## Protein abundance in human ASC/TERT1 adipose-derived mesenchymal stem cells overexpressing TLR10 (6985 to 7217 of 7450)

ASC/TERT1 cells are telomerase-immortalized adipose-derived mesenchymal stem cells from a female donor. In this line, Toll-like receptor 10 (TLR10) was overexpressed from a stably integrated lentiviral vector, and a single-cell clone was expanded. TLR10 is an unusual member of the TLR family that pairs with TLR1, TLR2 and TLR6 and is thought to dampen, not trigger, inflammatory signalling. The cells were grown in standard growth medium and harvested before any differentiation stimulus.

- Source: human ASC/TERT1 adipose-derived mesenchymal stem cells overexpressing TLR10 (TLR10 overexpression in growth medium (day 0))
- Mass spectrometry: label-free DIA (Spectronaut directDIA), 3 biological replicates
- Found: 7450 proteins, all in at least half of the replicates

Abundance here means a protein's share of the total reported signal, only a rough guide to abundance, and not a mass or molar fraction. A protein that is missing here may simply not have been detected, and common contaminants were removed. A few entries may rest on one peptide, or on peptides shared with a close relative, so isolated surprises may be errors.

| rank | gene | protein | abundance (ppm) |
| --- | --- | --- | --- |
| 6985 | APOL1 | Apolipoprotein L1 | 2.4 |
| 6986 | COPS9 | COP9 signalosome complex subunit 9 | 2.4 |
| 6987 | LIG4 | DNA ligase 4 | 2.4 |
| 6988 | VPS13A | Intermembrane lipid transfer protein VPS13A | 2.4 |
| 6989 | ENGASE | Cytosolic endo-beta-N-acetylglucosaminidase | 2.4 |
| 6990 | SLIT2 | Slit homolog 2 protein | 2.4 |
| 6991 | POLRMT | DNA-directed RNA polymerase, mitochondrial | 2.3 |
| 6992 | ISY1 | Pre-mRNA-splicing factor ISY1 homolog | 2.3 |
| 6993 | SLC5A11 | Sodium/myo-inositol cotransporter 2 | 2.3 |
| 6994 | TMC4 | Voltage-gated chloride channel TMC4 | 2.3 |
| 6995 | LIN37 | Protein lin-37 homolog | 2.3 |
| 6996 | C9orf78 | Splicing factor C9orf78 | 2.3 |
| 6997 | STXBP4 | Syntaxin-binding protein 4 | 2.3 |
| 6998 | TMEM94 | Transmembrane protein 94 | 2.3 |
| 6999 | PAAT | ATPase PAAT | 2.3 |
| 7000 | STYXL2 | Serine/threonine/tyrosine-interacting-like protein 2 | 2.3 |
| 7001 | S100A3 | Protein S100-A3 | 2.3 |
| 7002 | KCNJ10 | ATP-sensitive inward rectifier potassium channel 10 | 2.3 |
| 7003 | ABHD6 | Monoacylglycerol lipase ABHD6 | 2.3 |
| 7004 | ERCC8 | DNA excision repair protein ERCC-8 | 2.3 |
| 7005 | TEC | Tyrosine-protein kinase Tec | 2.3 |
| 7006 | RNF150 | RING finger protein 150 | 2.3 |
| 7007 | RIOX2 | Ribosomal oxygenase 2 | 2.3 |
| 7008 | CIT | Citron Rho-interacting kinase | 2.3 |
| 7009 | PTS | 6-pyruvoyl tetrahydrobiopterin synthase | 2.3 |
| 7010 | CFB | Complement factor B | 2.3 |
| 7011 | ADAMTS1 | A disintegrin and metalloproteinase with thrombospondin motifs 1 | 2.3 |
| 7012 | TLR10 | Toll-like receptor 10 | 2.3 |
| 7013 | SMPDL3A | Cyclic GMP-AMP phosphodiesterase SMPDL3A | 2.3 |
| 7014 | ANKRD30B | Ankyrin repeat domain-containing protein 30B | 2.3 |
| 7015 | UHMK1 | Serine/threonine-protein kinase Kist | 2.2 |
| 7016 | GAS1 | Growth arrest-specific protein 1 | 2.2 |
| 7017 | NABP2 | SOSS complex subunit B1 | 2.2 |
| 7018 | KLHL26 | Kelch-like protein 26 | 2.2 |
| 7019 | SSBP3 | Single-stranded DNA-binding protein 3 | 2.2 |
| 7020 | ORC3 | Origin recognition complex subunit 3 | 2.2 |
| 7021 | TTI2 | TELO2-interacting protein 2 | 2.2 |
| 7022 | EPHB3 | Ephrin type-B receptor 3 | 2.2 |
| 7023 | EVX2 | Homeobox even-skipped homolog protein 2 | 2.2 |
| 7024 | REPIN1 | DNA-binding protein REPIN1 | 2.2 |
| 7025 | MBD3 | Methyl-CpG-binding domain protein 3 | 2.2 |
| 7026 | RSAD2 | S-adenosylmethionine-dependent nucleotide dehydratase RSAD2 | 2.2 |
| 7027 | TRIM14 | Tripartite motif-containing protein 14 | 2.2 |
| 7028 | SELENOW | Selenoprotein W | 2.2 |
| 7029 | MPLKIP | M-phase-specific PLK1-interacting protein | 2.2 |
| 7030 | DENND4A | C-myc promoter-binding protein | 2.2 |
| 7031 | SCARA3 | Scavenger receptor class A member 3 | 2.1 |
| 7032 | PLEKHG4 | Puratrophin-1 | 2.1 |
| 7033 | MLPH | Melanophilin | 2.1 |
| 7034 | BAIAP2L1 | BAR/IMD domain-containing adapter protein 2-like 1 | 2.1 |
| 7035 | UBXN8 | UBX domain-containing protein 8 | 2.1 |
| 7036 | KXD1 | KxDL motif-containing protein 1 | 2.1 |
| 7037 | SOWAHC | Ankyrin repeat domain-containing protein SOWAHC | 2.1 |
| 7038 | MMACHC | Cyanocobalamin reductase / alkylcobalamin dealkylase | 2.1 |
| 7039 | SLC35A2 | UDP-galactose translocator | 2.1 |
| 7040 | IVNS1ABP | Influenza virus NS1A-binding protein | 2.1 |
| 7041 | CCDC82 | Coiled-coil domain-containing protein 82 | 2.1 |
| 7042 | PARD3B | Partitioning defective 3 homolog B | 2.1 |
| 7043 | RWDD3 | RWD domain-containing protein 3 | 2.1 |
| 7044 | TMEM35B | Transmembrane protein 35B | 2.1 |
| 7045 | POU2F1 | POU domain, class 2, transcription factor 1 | 2.1 |
| 7046 | GPAM | Glycerol-3-phosphate acyltransferase 1, mitochondrial | 2.1 |
| 7047 | RNF168 | E3 ubiquitin-protein ligase RNF168 | 2.1 |
| 7048 | SECISBP2L | Selenocysteine insertion sequence-binding protein 2-like | 2.1 |
| 7049 | CCDC28B | Coiled-coil domain-containing protein 28B | 2.1 |
| 7050 | PEAR1 | Platelet endothelial aggregation receptor 1 | 2.1 |
| 7051 | PIWIL2 | Piwi-like protein 2 | 2.1 |
| 7052 | UNC5B | Netrin receptor UNC5B | 2.1 |
| 7053 | ATXN7L3 | Ataxin-7-like protein 3 | 2.1 |
| 7054 | PAN2 | PAN2-PAN3 deadenylation complex catalytic subunit PAN2 | 2.1 |
| 7055 | TNIP1 | TNFAIP3-interacting protein 1 | 2.1 |
| 7056 | NACC2 | Nucleus accumbens-associated protein 2 | 2.1 |
| 7057 | PRIM1 | DNA primase small subunit | 2.1 |
| 7058 | S100A9 | Protein S100-A9 | 2.1 |
| 7059 | UQCC2 | Ubiquinol-cytochrome c reductase complex assembly factor 2 | 2.1 |
| 7060 | PGGHG | Protein-glucosylgalactosylhydroxylysine glucosidase | 2.1 |
| 7061 | XPNPEP2 | Xaa-Pro aminopeptidase 2 | 2 |
| 7062 | ACE | Angiotensin-converting enzyme | 2 |
| 7063 | INO80 | Chromatin-remodeling ATPase INO80 | 2 |
| 7064 | ZNF595 | Zinc finger protein 595 | 2 |
| 7065 | PLA2G6 | 85/88 kDa calcium-independent phospholipase A2 | 2 |
| 7066 | TSEN2 | tRNA-splicing endonuclease subunit Sen2 | 2 |
| 7067 | PKNOX1 | Homeobox protein PKNOX1 | 2 |
| 7068 | HOMER2 | Homer protein homolog 2 | 2 |
| 7069 | PUS3 | tRNA pseudouridine(38/39) synthase | 2 |
| 7070 | ZFR2 | Zinc finger RNA-binding protein 2 | 2 |
| 7071 | SERGEF | Secretion-regulating guanine nucleotide exchange factor | 2 |
| 7072 | ZMYND11 | Zinc finger MYND domain-containing protein 11 | 2 |
| 7073 | FAM219A | Protein FAM219A | 2 |
| 7074 | ANKRD27 | Ankyrin repeat domain-containing protein 27 | 2 |
| 7075 | PRDM10 | PR domain zinc finger protein 10 | 2 |
| 7076 | JMY | Junction-mediating and -regulatory protein | 2 |
| 7077 | TAF1 | Transcription initiation factor TFIID subunit 1 | 2 |
| 7078 | SUPT20H | Transcription factor SPT20 homolog | 2 |
| 7079 | USP20 | Ubiquitin carboxyl-terminal hydrolase 20 | 2 |
| 7080 | SNAP47 | Synaptosomal-associated protein 47 | 2 |
| 7081 | FASTK | Fas-activated serine/threonine kinase | 2 |
| 7082 | AKAP7 | A-kinase anchor protein 7 isoform gamma | 2 |
| 7083 | UHRF1 | E3 ubiquitin-protein ligase UHRF1 | 2 |
| 7084 | ACAP3 | Arf-GAP with coiled-coil, ANK repeat and PH domain-containing protein 3 | 2 |
| 7085 | COX18 | Cytochrome c oxidase assembly protein COX18, mitochondrial | 2 |
| 7086 | GIMAP4 | GTPase IMAP family member 4 | 2 |
| 7087 | WDR59 | GATOR2 complex protein WDR59 | 2 |
| 7088 | CHST7 | Carbohydrate sulfotransferase 7 | 2 |
| 7089 | POC5 | Centrosomal protein POC5 | 1.9 |
| 7090 | AKR1B15/AKR1B10 | Aldo-keto reductase family 1 member B15 | 1.9 |
| 7091 | EDEM1 | ER degradation-enhancing alpha-mannosidase-like protein 1 | 1.9 |
| 7092 | CDIP1 | Cell death-inducing p53-target protein 1 | 1.9 |
| 7093 | FUNDC1 | FUN14 domain-containing protein 1 | 1.9 |
| 7094 | ZBTB14 | Zinc finger and BTB domain-containing protein 14 | 1.9 |
| 7095 | PLPP7 | Inactive phospholipid phosphatase 7 | 1.9 |
| 7096 | FOXC2 | Forkhead box protein C2 | 1.9 |
| 7097 | XAF1 | XIAP-associated factor 1 | 1.9 |
| 7098 | SMURF2 | E3 ubiquitin-protein ligase SMURF2 | 1.9 |
| 7099 | CRIM1 | Cysteine-rich motor neuron 1 protein | 1.9 |
| 7100 | TRAF3IP1 | TRAF3-interacting protein 1 | 1.9 |
| 7101 | MAP3K6 | Mitogen-activated protein kinase kinase kinase 6 | 1.9 |
| 7102 | CYP1B1 | Cytochrome P450 1B1 | 1.9 |
| 7103 | SETX | Probable helicase senataxin | 1.9 |
| 7104 | PRAMEF17 | PRAME family member 17 | 1.9 |
| 7105 | STEAP1 | STEAP1 protein | 1.9 |
| 7106 | PRSS23 | Serine protease 23 | 1.9 |
| 7107 | PRDM11 | PR domain-containing protein 11 | 1.9 |
| 7108 | IL1R1 | Interleukin-1 receptor type 1 | 1.9 |
| 7109 | TMEM19 | Transmembrane protein 19 | 1.9 |
| 7110 | MT-CYB | Cytochrome b | 1.9 |
| 7111 | NAB1 | NGFI-A-binding protein 1 | 1.9 |
| 7112 | LINC02872 | Uncharacterized protein encoded by LINC02872 | 1.9 |
| 7113 | FAHD2B | Oxaloacetate tautomerase FAHD2B, mitochondrial | 1.9 |
| 7114 | ITGA6 | Integrin alpha-6 | 1.8 |
| 7115 | USP38 | Ubiquitin carboxyl-terminal hydrolase 38 | 1.8 |
| 7116 | ALKBH7 | Alpha-ketoglutarate-dependent dioxygenase alkB homolog 7, mitochondrial | 1.8 |
| 7117 | FAM171A2 | Protein FAM171A2 | 1.8 |
| 7118 | COL7A1 | Collagen alpha-1(VII) chain | 1.8 |
| 7119 | DYNC2I1 | Cytoplasmic dynein 2 intermediate chain 1 | 1.8 |
| 7120 | DCUN1D4 | DCN1-like protein 4 | 1.8 |
| 7121 | HERC1 | Probable E3 ubiquitin-protein ligase HERC1 | 1.8 |
| 7122 | TTPAL | Alpha-tocopherol transfer protein-like | 1.8 |
| 7123 | BGN | Biglycan | 1.8 |
| 7124 | ABHD2 | Monoacylglycerol lipase ABHD2 | 1.8 |
| 7125 | RAB3IL1 | Guanine nucleotide exchange factor for Rab-3A | 1.8 |
| 7126 | TFPI2 | Tissue factor pathway inhibitor 2 | 1.8 |
| 7127 | TMEM59 | Transmembrane protein 59 | 1.8 |
| 7128 | TBC1D1 | TBC1 domain family member 1 | 1.8 |
| 7129 | NEIL2 | Endonuclease 8-like 2 | 1.8 |
| 7130 | TXNL4B | Thioredoxin-like protein 4B | 1.8 |
| 7131 | ZBTB7A | Zinc finger and BTB domain-containing protein 7A | 1.8 |
| 7132 | ARSK | Arylsulfatase K | 1.8 |
| 7133 | ABHD13 | Protein ABHD13 | 1.8 |
| 7134 | MPC1 | Mitochondrial pyruvate carrier 1 | 1.8 |
| 7135 | SC5D | Lathosterol oxidase | 1.8 |
| 7136 | ZMYM1 | Zinc finger MYM-type protein 1 | 1.8 |
| 7137 | MELTF | Melanotransferrin | 1.7 |
| 7138 | DNAJC16 | DnaJ homolog subfamily C member 16 | 1.7 |
| 7139 | CNEP1R1 | Nuclear envelope phosphatase-regulatory subunit 1 | 1.7 |
| 7140 | TNIP2 | TNFAIP3-interacting protein 2 | 1.7 |
| 7141 | SSNA1 | Microtubule nucleation factor SSNA1 | 1.7 |
| 7142 | HAGHL | Hydroxyacylglutathione hydrolase-like protein | 1.7 |
| 7143 | SPOCK1 | Testican-1 | 1.7 |
| 7144 | VCAM1 | Vascular cell adhesion protein 1 | 1.7 |
| 7145 | PCNT | Pericentrin | 1.7 |
| 7146 | WDHD1 | WD repeat and HMG-box DNA-binding protein 1 | 1.7 |
| 7147 | GMIP | GEM-interacting protein | 1.7 |
| 7148 | ROMO1 | Reactive oxygen species modulator 1 | 1.7 |
| 7149 | DNAH2 | Dynein axonemal heavy chain 2 | 1.7 |
| 7150 | DKK1 | Dickkopf-related protein 1 | 1.7 |
| 7151 | AASDH | Beta-alanine-activating enzyme | 1.7 |
| 7152 | ATP10D | Phospholipid-transporting ATPase VD | 1.7 |
| 7153 | THSD4 | Thrombospondin type-1 domain-containing protein 4 | 1.7 |
| 7154 | TMEM256 | Transmembrane protein 256 | 1.7 |
| 7155 | ACTR6 | Actin-related protein 6 | 1.7 |
| 7156 | MBTPS1 | Membrane-bound transcription factor site-1 protease | 1.7 |
| 7157 | RNF17 | RING finger protein 17 | 1.7 |
| 7158 | KDM6B | Lysine-specific demethylase 6B | 1.7 |
| 7159 | ALAS1 | 5-aminolevulinate synthase, non-specific, mitochondrial | 1.7 |
| 7160 | PEDS1 | Plasmanylethanolamine desaturase 1 | 1.7 |
| 7161 | JDP2 | Jun dimerization protein 2 | 1.7 |
| 7162 | GCNT1 | Beta-1,3-galactosyl-O-glycosyl-glycoprotein beta-1,6-N-acetylglucosaminyltransferase | 1.7 |
| 7163 | DTWD2 | tRNA-uridine aminocarboxypropyltransferase 2 | 1.6 |
| 7164 | PBLD | Phenazine biosynthesis-like domain-containing protein | 1.6 |
| 7165 | CRIP1 | Cysteine-rich protein 1 | 1.6 |
| 7166 | ST7 | Suppressor of tumorigenicity 7 protein | 1.6 |
| 7167 | CACHD1 | VWFA and cache domain-containing protein 1 | 1.6 |
| 7168 | HIVEP1 | Zinc finger protein 40 | 1.6 |
| 7169 | IFT46 | Intraflagellar transport protein 46 homolog | 1.6 |
| 7170 | NUDT6 | Nucleoside diphosphate-linked moiety X motif 6 | 1.6 |
| 7171 | MINDY2 | Ubiquitin carboxyl-terminal hydrolase MINDY-2 | 1.6 |
| 7172 | SOX13 | Transcription factor SOX-13 | 1.6 |
| 7173 | RGPD1/RGPD2 | RANBP2-like and GRIP domain-containing protein 1 | 1.6 |
| 7174 | KBTBD6/KBTBD7 | Kelch repeat and BTB domain-containing protein 6 | 1.6 |
| 7175 | ABL2 | Tyrosine-protein kinase ABL2 | 1.6 |
| 7176 | RGPD5 | RANBP2-like and GRIP domain-containing protein 5/6 | 1.6 |
| 7177 | VSIR | V-type immunoglobulin domain-containing suppressor of T-cell activation | 1.6 |
| 7178 | BBIP1 | BBSome-interacting protein 1 | 1.6 |
| 7179 | FASTKD2 | FAST kinase domain-containing protein 2, mitochondrial | 1.6 |
| 7180 | CA13 | Carbonic anhydrase 13 | 1.6 |
| 7181 | PLA2G12A | Group XIIA secretory phospholipase A2 | 1.6 |
| 7182 | ZNF574 | Zinc finger protein 574 | 1.6 |
| 7183 | ZMIZ2 | Zinc finger MIZ domain-containing protein 2 | 1.6 |
| 7184 | GLCE | D-glucuronyl C5-epimerase | 1.6 |
| 7185 | TBX15 | T-box transcription factor TBX15 | 1.5 |
| 7186 | DAW1 | Dynein assembly factor with WD repeat domains 1 | 1.5 |
| 7187 | ING5 | Inhibitor of growth protein 5 | 1.5 |
| 7188 | KCTD18 | BTB/POZ domain-containing protein KCTD18 | 1.5 |
| 7189 | HAS2 | Hyaluronan synthase 2 | 1.5 |
| 7190 | FBXO42 | F-box only protein 42 | 1.5 |
| 7191 | GARRE1 | Granule associated Rac and RHOG effector protein 1 | 1.5 |
| 7192 | LTBP4 | Latent-transforming growth factor beta-binding protein 4 | 1.5 |
| 7193 | VSTM2L | V-set and transmembrane domain-containing protein 2-like protein | 1.5 |
| 7194 | NRDE2 | Nuclear exosome regulator NRDE2 | 1.5 |
| 7195 | RALGAPA2 | Ral GTPase-activating protein subunit alpha-2 | 1.5 |
| 7196 | LGI3 | Leucine-rich repeat LGI family member 3 | 1.5 |
| 7197 | CCDC28A | Coiled-coil domain-containing protein 28A | 1.5 |
| 7198 | RNF41 | E3 ubiquitin-protein ligase NRDP1 | 1.5 |
| 7199 | CCSER2 | Serine-rich coiled-coil domain-containing protein 2 | 1.5 |
| 7200 | CSRP3 | Cysteine and glycine-rich protein 3 | 1.5 |
| 7201 | LDHAL6B | L-lactate dehydrogenase A-like 6B | 1.5 |
| 7202 | FAM107B | Protein FAM107B | 1.5 |
| 7203 | ALOX15B | Polyunsaturated fatty acid lipoxygenase ALOX15B | 1.5 |
| 7204 | PRDM16 | Histone-lysine N-methyltransferase PRDM16 | 1.5 |
| 7205 | BAP1 | Ubiquitin carboxyl-terminal hydrolase BAP1 | 1.5 |
| 7206 | SIX4 | Homeobox protein SIX4 | 1.5 |
| 7207 | LAMA1 | Laminin subunit alpha-1 | 1.5 |
| 7208 | NFYB | Nuclear transcription factor Y subunit beta | 1.5 |
| 7209 | GARIN1B | Golgi-associated RAB2 interactor protein 1B | 1.5 |
| 7210 | CCDC97 | Coiled-coil domain-containing protein 97 | 1.5 |
| 7211 | OGN | Mimecan | 1.5 |
| 7212 | DOCK4 | Dedicator of cytokinesis protein 4 | 1.4 |
| 7213 | BAZ1A | Bromodomain adjacent to zinc finger domain protein 1A | 1.4 |
| 7214 | HUS1 | Checkpoint protein HUS1 | 1.4 |
| 7215 | SAP30 | Histone deacetylase complex subunit SAP30 | 1.4 |
| 7216 | PRCC | Proline-rich protein PRCC | 1.4 |
| 7217 | PIAS1 | E3 SUMO-protein ligase PIAS1 | 1.4 |